== C4B63_40g18, oxoglutarate dehydrogenase (succinyl-transferring) in Trypanosoma cruzi [A0A2V2V6V8] ==

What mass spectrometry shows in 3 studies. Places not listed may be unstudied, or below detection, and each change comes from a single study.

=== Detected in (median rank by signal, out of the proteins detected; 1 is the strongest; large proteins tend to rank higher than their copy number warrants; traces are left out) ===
cultured cells (Trypanosoma cruzi with Rattus norvegicus) [#150 of 3100 (1 study)]
cultured cells [#320 of 3200 (1 study)]
trypomastigotes [#700 of 2300 (1 study)]

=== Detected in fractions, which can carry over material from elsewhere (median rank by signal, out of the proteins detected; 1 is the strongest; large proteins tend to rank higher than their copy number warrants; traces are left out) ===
cultured cells, soluble fraction [#270 of 2000 (1 study)]

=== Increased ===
metacyclic trypomastigotes vs epimastigotes [Trypanosoma cruzi Sylvio X10 metacyclic trypomastigotes purified from culture vs Trypanosoma cruzi Sylvio X10 epimastigotes from axenic culture]: 2x (n=4)
amastigotes vs epimastigotes [Trypanosoma cruzi Sylvio X10 amastigotes purified from infected H9-C2 cardiomyocyte cultures vs Trypanosoma cruzi Sylvio X10 epimastigotes from axenic culture]: 1.9x (n=4)